== prfA (Peptide chain release factor 1), Clostridioides difficile ==

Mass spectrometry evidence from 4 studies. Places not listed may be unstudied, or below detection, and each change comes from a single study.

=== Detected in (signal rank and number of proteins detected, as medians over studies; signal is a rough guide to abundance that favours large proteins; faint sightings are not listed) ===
* cultured cells (Clostridioides difficile with Agathobacter rectalis)  no. 240 of 1700 (1 study)
* cultured cells  no. 250 of 1600 (3 studies, 230 to 290)
* spores  no. 540 of 1100 (1 study)